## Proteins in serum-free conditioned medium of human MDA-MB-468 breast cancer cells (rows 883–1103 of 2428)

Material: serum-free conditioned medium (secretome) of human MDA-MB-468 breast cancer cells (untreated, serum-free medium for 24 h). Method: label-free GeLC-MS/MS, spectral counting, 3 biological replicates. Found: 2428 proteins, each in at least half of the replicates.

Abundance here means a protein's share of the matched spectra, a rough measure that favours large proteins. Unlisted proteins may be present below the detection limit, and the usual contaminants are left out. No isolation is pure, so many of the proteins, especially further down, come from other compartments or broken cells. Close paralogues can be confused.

DPP7 (Dipeptidyl peptidase 2) [Q9UHL4]: 240 ppm; PPIC (Peptidyl-prolyl cis-trans isomerase C) [P45877]: 240 ppm; KPNA4 (Importin subunit alpha-3) [O00629]: 240 ppm; NAGK (N-acetyl-D-glucosamine kinase) [Q9UJ70]: 240 ppm; PDCD6 (Programmed cell death protein 6) [O75340]: 240 ppm, detected in 2 of 3; RPS20 (Small ribosomal subunit protein uS10) [P60866]: 240 ppm; PDCD5 (Programmed cell death protein 5) [O14737]: 240 ppm; GALNT2 (Polypeptide N-acetylgalactosaminyltransferase 2) [Q10471]: 240 ppm; PGP (Glycerol-3-phosphate phosphatase) [A6NDG6]: 240 ppm; TWF2/TLR9 (Twinfilin-2) [Q6IBS0]: 240 ppm; ADAM17 (Disintegrin and metalloproteinase domain-containing protein 17) [P78536]: 240 ppm; HSPA6/HSPA7 (Heat shock 70 kDa protein 6) [P17066]: 240 ppm; ITGA6 (Integrin alpha-6) [P23229]: 240 ppm; EXT1/EXTL1 (Exostosin-1) [Q16394]: 240 ppm; STK24 (Serine/threonine-protein kinase 24) [Q9Y6E0]: 240 ppm; SAFB (Scaffold attachment factor B1) [Q15424]: 240 ppm; PRKACA/PRKACG (cAMP-dependent protein kinase catalytic subunit alpha) [P17612]: 240 ppm; ACTL6A/ACTL6B (Actin-like protein 6A) [O96019]: 230 ppm; NOTCH2/NOTCH2NLC/NOTCH2NLB/… (Neurogenic locus notch homolog protein 2) [Q04721]: 230 ppm; DDX42 (ATP-dependent RNA helicase DDX42) [Q86XP3]: 230 ppm; CXADR (Coxsackievirus and adenovirus receptor) [P78310]: 230 ppm; RPL4 (Large ribosomal subunit protein uL4) [P36578]: 230 ppm; EEF1E1 (Eukaryotic translation elongation factor 1 epsilon-1) [O43324]: 230 ppm; DDAH1 (N(G),N(G)-dimethylarginine dimethylaminohydrolase 1) [O94760]: 230 ppm; UPP1 (Uridine phosphorylase 1) [Q16831]: 230 ppm.
RANBP1 (Ran-specific GTPase-activating protein) [P43487]: 230 ppm; RAD50 (DNA repair protein RAD50) [Q92878]: 230 ppm; SERBP1 (SERPINE1 mRNA-binding protein 1) [Q8NC51]: 230 ppm; PLSCR1 (Phospholipid scramblase 1) [O15162]: 230 ppm; PPIL1 (Peptidyl-prolyl cis-trans isomerase-like 1) [Q9Y3C6]: 230 ppm; LY75/CD302 (Lymphocyte antigen 75) [O60449]: 230 ppm; B3GNT2 (N-acetyllactosaminide beta-1,3-N-acetylglucosaminyltransferase 2) [Q9NY97]: 230 ppm; ADGRG6 (Adhesion G-protein coupled receptor G6) [Q86SQ4]: 230 ppm; ELOB (Elongin-B) [Q15370]: 230 ppm; ATP1B3 (Sodium/potassium-transporting ATPase subunit beta-3) [P54709]: 230 ppm; GNS (N-acetylglucosamine-6-sulfatase) [P15586]: 230 ppm; EEF1B2 (Elongation factor 1-beta) [P24534]: 230 ppm; GBA1 (Lysosomal acid glucosylceramidase) [P04062]: 230 ppm; TRA2B (Transformer-2 protein homolog beta) [P62995]: 230 ppm; OAF (Out at first protein homolog) [Q86UD1]: 230 ppm; SNU13 (NHP2-like protein 1) [P55769]: 230 ppm; HDAC2 (Histone deacetylase 2) [Q92769]: 230 ppm; ABCF1 (ATP-binding cassette sub-family F member 1) [Q8NE71]: 230 ppm; HAT1 (Histone acetyltransferase type B catalytic subunit) [O14929]: 230 ppm; PACSIN3 (Protein kinase C and casein kinase substrate in neurons protein 3) [Q9UKS6]: 230 ppm; PLS1 (Plastin-1) [Q14651]: 230 ppm; SNRNP70 (U1 small nuclear ribonucleoprotein 70 kDa) [P08621]: 220 ppm; CNN3 (Calponin-3) [Q15417]: 220 ppm; LRRC47 (Leucine-rich repeat-containing protein 47) [Q8N1G4]: 220 ppm; MTPN (Myotrophin) [P58546]: 220 ppm.
CPOX (Oxygen-dependent coproporphyrinogen-III oxidase, mitochondrial) [P36551]: 220 ppm; TKFC (Triokinase/FMN cyclase) [Q3LXA3]: 220 ppm; METAP2 (Methionine aminopeptidase 2) [P50579]: 220 ppm; FLII (Protein flightless-1 homolog) [Q13045]: 220 ppm; SF3A3 (Splicing factor 3A subunit 3) [Q12874]: 220 ppm; AK1/AK5 (Adenylate kinase isoenzyme 1) [P00568]: 220 ppm; THRAP3 (Thyroid hormone receptor-associated protein 3) [Q9Y2W1]: 220 ppm; PCBP2/PCBP3 (Poly(rC)-binding protein 2) [Q15366]: 220 ppm; HSPA9 (Stress-70 protein, mitochondrial) [P38646]: 220 ppm; S100A13 (Protein S100-A13) [Q99584]: 220 ppm; MSH2 (DNA mismatch repair protein Msh2) [P43246]: 220 ppm; EIF3D (Eukaryotic translation initiation factor 3 subunit D) [O15371]: 220 ppm; SULF2 (Extracellular sulfatase Sulf-2) [Q8IWU5]: 220 ppm; VWA1 (von Willebrand factor A domain-containing protein 1) [Q6PCB0]: 220 ppm; CZIB (CXXC motif containing zinc binding protein) [Q9NWV4]: 220 ppm; UBE2V1 (Ubiquitin-conjugating enzyme E2 variant 1) [Q13404]: 220 ppm; ITGB1 (Integrin beta-1) [P05556]: 220 ppm; B3GAT3 (Galactosylgalactosylxylosylprotein 3-beta-glucuronosyltransferase 3) [O94766]: 220 ppm; PRSS22 (Brain-specific serine protease 4) [Q9GZN4]: 220 ppm; ADGRL1 (Adhesion G protein-coupled receptor L1) [O94910]: 220 ppm; EPB41L2/EPB41L3 (Band 4.1-like protein 2) [O43491]: 220 ppm; CKB (Creatine kinase B-type) [P12277]: 220 ppm; PLAU (Urokinase-type plasminogen activator) [P00749]: 220 ppm; RTN4 (Reticulon-4) [Q9NQC3]: 220 ppm; CHID1 (Chitinase domain-containing protein 1) [Q9BWS9]: 220 ppm.
EIF3F (Eukaryotic translation initiation factor 3 subunit F) [O00303]: 220 ppm; PACSIN2 (Protein kinase C and casein kinase substrate in neurons protein 2) [Q9UNF0]: 220 ppm; LAD1 (Ladinin-1) [O00515]: 220 ppm; DDX3X/DDX3Y/DDX4 (ATP-dependent RNA helicase DDX3X) [O00571]: 220 ppm; RPL3/RPL3L (Large ribosomal subunit protein uL3) [P39023]: 220 ppm; DBNL (Drebrin-like protein) [Q9UJU6]: 210 ppm; BTD (Biotinidase) [P43251]: 210 ppm; XPNPEP1 (Xaa-Pro aminopeptidase 1) [Q9NQW7]: 210 ppm; CBR3 (Carbonyl reductase [NADPH] 3) [O75828]: 210 ppm; HLA-C (HLA class I histocompatibility antigen, C alpha chain) [P10321]: 210 ppm; PFDN2 (Prefoldin subunit 2) [Q9UHV9]: 210 ppm; NME3 (Nucleoside diphosphate kinase 3) [Q13232]: 210 ppm; NEU1 (Sialidase-1) [Q99519]: 210 ppm; VTA1 (Vacuolar protein sorting-associated protein VTA1 homolog) [Q9NP79]: 210 ppm; FAH (Fumarylacetoacetase) [P16930]: 210 ppm; GLG1 (Golgi apparatus protein 1) [Q92896]: 210 ppm; SAE1 (SUMO-activating enzyme subunit 1) [Q9UBE0]: 210 ppm; PRNP (Major prion protein) [P04156]: 210 ppm; PPP1CB (Serine/threonine-protein phosphatase PP1-beta catalytic subunit) [P62140]: 210 ppm; TFPI (Tissue factor pathway inhibitor) [P10646]: 210 ppm; MVD (Diphosphomevalonate decarboxylase) [P53602]: 210 ppm; MRI1 (Methylthioribose-1-phosphate isomerase) [Q9BV20]: 210 ppm; KPNA2 (Importin subunit alpha-1) [P52292]: 210 ppm; GBE1 (1,4-alpha-glucan-branching enzyme) [Q04446]: 210 ppm; AIP (AH receptor-interacting protein) [O00170]: 210 ppm.
PFKL (ATP-dependent 6-phosphofructokinase, liver type) [P17858]: 210 ppm; LRRC59 (Leucine-rich repeat-containing protein 59) [Q96AG4]: 210 ppm; FKBP1A (Peptidyl-prolyl cis-trans isomerase FKBP1A) [P62942]: 210 ppm; CPSF6 (Cleavage and polyadenylation specificity factor subunit 6) [Q16630]: 210 ppm; CCDC124 (Coiled-coil domain-containing protein 124) [Q96CT7]: 210 ppm; CNOT1 (CCR4-NOT transcription complex subunit 1) [A5YKK6]: 210 ppm; NDST1/NDST4/NDST3 (Bifunctional heparan sulfate N-deacetylase/N-sulfotransferase 1) [P52848]: 210 ppm; PPCS (Phosphopantothenate--cysteine ligase) [Q9HAB8]: 210 ppm; HCFC1 (Host cell factor 1) [P51610]: 210 ppm; RPS13 (Small ribosomal subunit protein uS15) [P62277]: 210 ppm; CS (Citrate synthase, mitochondrial) [O75390]: 210 ppm; TRAP1 (Heat shock protein 75 kDa, mitochondrial) [Q12931]: 210 ppm; ZNF185 (Zinc finger protein 185) [O15231]: 210 ppm; TWF1 (Twinfilin-1) [Q12792]: 200 ppm; IL22RA2 (Interleukin-22 receptor subunit alpha-2) [Q969J5]: 200 ppm; UFC1 (Ubiquitin-fold modifier-conjugating enzyme 1) [Q9Y3C8]: 200 ppm, detected in 2 of 3; CD81 (CD81 antigen) [P60033]: 200 ppm; RPS21 (Small ribosomal subunit protein eS21) [P63220]: 200 ppm; SLITRK6 (SLIT and NTRK-like protein 6) [Q9H5Y7]: 200 ppm; FHL2 (Four and a half LIM domains protein 2) [Q14192]: 200 ppm; ARHGDIB (Rho GDP-dissociation inhibitor 2) [P52566]: 200 ppm; LASP1 (LIM and SH3 domain protein 1) [Q14847]: 200 ppm; CALD1 (Caldesmon) [Q05682]: 200 ppm; SLC12A2/SLC12A1 (Solute carrier family 12 member 2) [P55011]: 200 ppm; AFM (Afamin) [P43652]: 200 ppm.
EHD4 (EH domain-containing protein 4) [Q9H223]: 200 ppm; ACAA2 (3-ketoacyl-CoA thiolase, mitochondrial) [P42765]: 200 ppm; EIF4H (Eukaryotic translation initiation factor 4H) [Q15056]: 200 ppm; EFNA1 (Ephrin-A1) [P20827]: 200 ppm; YKT6 (Synaptobrevin homolog YKT6) [O15498]: 200 ppm; ALPP/ALPG/ALPI (Alkaline phosphatase, placental type) [P05187]: 200 ppm; OXCT1/OXCT2 (Succinyl-CoA:3-ketoacid coenzyme A transferase 1, mitochondrial) [P55809]: 200 ppm; TIAL1 (Nucleolysin TIAR) [Q01085]: 200 ppm; NAA15 (N-alpha-acetyltransferase 15, NatA auxiliary subunit) [Q9BXJ9]: 200 ppm; C1R (Complement C1r subcomponent) [P00736]: 200 ppm; PPME1 (Protein phosphatase methylesterase 1) [Q9Y570]: 200 ppm; PLXNA1/PLXNA4 (Plexin-A1) [Q9UIW2]: 200 ppm; CASK (Peripheral plasma membrane protein CASK) [O14936]: 200 ppm; EPHB6 (Ephrin type-B receptor 6) [O15197]: 200 ppm; DDX6 (Probable ATP-dependent RNA helicase DDX6) [P26196]: 200 ppm; DDX5 (Probable ATP-dependent RNA helicase DDX5) [P17844]: 200 ppm; ARF1 (ADP-ribosylation factor 1) [P84077]: 200 ppm; KLK8 (Kallikrein-8) [O60259]: 200 ppm; U2AF2 (Splicing factor U2AF 65 kDa subunit) [P26368]: 200 ppm; RPL6 (Large ribosomal subunit protein eL6) [Q02878]: 200 ppm; LGALS1 (Galectin-1) [P09382]: 200 ppm; HNRNPH3 (Heterogeneous nuclear ribonucleoprotein H3) [P31942]: 200 ppm; EDF1 (Endothelial differentiation-related factor 1) [O60869]: 200 ppm; EXTL2 (Exostosin-like 2) [Q9UBQ6]: 190 ppm; NMT1 (Glycylpeptide N-tetradecanoyltransferase 1) [P30419]: 190 ppm.
UBE2K (Ubiquitin-conjugating enzyme E2 K) [P61086]: 190 ppm; CNP (2',3'-cyclic-nucleotide 3'-phosphodiesterase) [P09543]: 190 ppm; NUDCD1 (NudC domain-containing protein 1) [Q96RS6]: 190 ppm; HIBCH (3-hydroxyisobutyryl-CoA hydrolase, mitochondrial) [Q6NVY1]: 190 ppm; XPO5 (Exportin-5) [Q9HAV4]: 190 ppm; RPS28 (Small ribosomal subunit protein eS28) [P62857]: 190 ppm; CNBP (CCHC-type zinc finger nucleic acid binding protein) [P62633]: 190 ppm; HEBP2 (Heme-binding protein 2) [Q9Y5Z4]: 190 ppm; PPIE (Peptidyl-prolyl cis-trans isomerase E) [Q9UNP9]: 190 ppm; ERP44 (Endoplasmic reticulum resident protein 44) [Q9BS26]: 190 ppm; ARPC4 (Actin-related protein 2/3 complex subunit 4) [P59998]: 190 ppm; PLCG2 (1-phosphatidylinositol 4,5-bisphosphate phosphodiesterase gamma-2) [P16885]: 190 ppm; ARHGAP1 (Rho GTPase-activating protein 1) [Q07960]: 190 ppm; MYO18A (Unconventional myosin-XVIIIa) [Q92614]: 190 ppm; WDR12 (Ribosome biogenesis protein WDR12) [Q9GZL7]: 190 ppm; AKR1C2 (Aldo-keto reductase family 1 member C2) [P52895]: 190 ppm; NAA25 (N-alpha-acetyltransferase 25, NatB auxiliary subunit) [Q14CX7]: 190 ppm; CUL2 (Cullin-2) [Q13617]: 190 ppm; SUMO2/SUMO4/SUMO3 (Small ubiquitin-related modifier 2) [P61956]: 190 ppm; SUMF2 (Inactive C-alpha-formylglycine-generating enzyme 2) [Q8NBJ7]: 190 ppm; ECI1 (Enoyl-CoA delta isomerase 1, mitochondrial) [P42126]: 190 ppm; VAT1 (Synaptic vesicle membrane protein VAT-1 homolog) [Q99536]: 190 ppm; VIM (Vimentin) [P08670]: 190 ppm; PGM3 (Phosphoacetylglucosamine mutase) [O95394]: 190 ppm; C11orf54 (Ester hydrolase C11orf54) [Q9H0W9]: 190 ppm.
ISLR (Immunoglobulin superfamily containing leucine-rich repeat protein) [O14498]: 190 ppm; FTH1 (Ferritin heavy chain) [P02794]: 190 ppm; MKI67 (Proliferation marker protein Ki-67) [P46013]: 190 ppm; SRI (Sorcin) [P30626]: 190 ppm; ROR1 (Inactive tyrosine-protein kinase transmembrane receptor ROR1) [Q01973]: 190 ppm; CAPNS1/CAPNS2 (Calpain small subunit 1) [P04632]: 190 ppm; AGO2 (Protein argonaute-2) [Q9UKV8]: 190 ppm; CRKL (Crk-like protein) [P46109]: 190 ppm; GALNS (N-acetylgalactosamine-6-sulfatase) [P34059]: 190 ppm; DYNLL2 (Dynein light chain 2, cytoplasmic) [Q96FJ2]: 190 ppm; PLOD2 (Procollagen-lysine,2-oxoglutarate 5-dioxygenase 2) [O00469]: 190 ppm; SEPTIN6 (Septin-6) [Q14141]: 190 ppm; CSTF1 (Cleavage stimulation factor subunit 1) [Q05048]: 190 ppm; FARSB (Phenylalanine--tRNA ligase beta subunit) [Q9NSD9]: 190 ppm; UBL4A (Ubiquitin-like protein 4A) [P11441]: 180 ppm; MYO6 (Unconventional myosin-VI) [Q9UM54]: 180 ppm; GYG1 (Glycogenin-1) [P46976]: 180 ppm; S100A10 (Protein S100-A10) [P60903]: 180 ppm; GABARAPL2 (Gamma-aminobutyric acid receptor-associated protein-like 2) [P60520]: 180 ppm; VPS29 (Vacuolar protein sorting-associated protein 29) [Q9UBQ0]: 180 ppm; TCOF1 (Treacle protein) [Q13428]: 180 ppm; UBXN1 (UBX domain-containing protein 1) [Q04323]: 180 ppm; VPS28 (Vacuolar protein sorting-associated protein 28 homolog) [Q9UK41]: 180 ppm; SNRPB/SNRPN (Small nuclear ribonucleoprotein-associated proteins B and B') [P14678]: 180 ppm; DRG1 (Developmentally-regulated GTP-binding protein 1) [Q9Y295]: 180 ppm.
WDR5 (WD repeat-containing protein 5) [P61964]: 180 ppm; ECH1 (Delta(3,5)-Delta(2,4)-dienoyl-CoA isomerase, mitochondrial) [Q13011]: 180 ppm; ESD (S-formylglutathione hydrolase) [P10768]: 180 ppm; BOLA2 (BolA-like protein 2) [Q9H3K6]: 180 ppm; GFUS (GDP-L-fucose synthase) [Q13630]: 180 ppm; PLPBP (Pyridoxal phosphate homeostasis protein) [O94903]: 180 ppm; ACSS2 (Acetyl-coenzyme A synthetase, cytoplasmic) [Q9NR19]: 180 ppm; LRPPRC/PNPLA8 (Leucine-rich PPR motif-containing protein, mitochondrial) [P42704]: 180 ppm; EIF3J (Eukaryotic translation initiation factor 3 subunit J) [O75822]: 180 ppm; CTSA (Lysosomal protective protein) [P10619]: 180 ppm; HINT1 (Adenosine 5'-monophosphoramidase HINT1) [P49773]: 180 ppm; CHST3 (Carbohydrate sulfotransferase 3) [Q7LGC8]: 180 ppm; NANS (N-acetylneuraminate-9-phosphate synthase) [Q9NR45]: 180 ppm; ZPR1 (Zinc finger protein ZPR1) [O75312]: 180 ppm; AASDHPPT (L-aminoadipate-semialdehyde dehydrogenase-phosphopantetheinyl transferase) [Q9NRN7]: 180 ppm; LARS1 (Leucine--tRNA ligase, cytoplasmic) [Q9P2J5]: 180 ppm; CLDN3 (Claudin-3) [O15551]: 180 ppm; NQO2 (Ribosyldihydronicotinamide dehydrogenase [quinone]) [P16083]: 170 ppm; ABCE1 (ATP-binding cassette sub-family E member 1) [P61221]: 170 ppm; EIF3H (Eukaryotic translation initiation factor 3 subunit H) [O15372]: 170 ppm; TIPRL (TIP41-like protein) [O75663]: 170 ppm.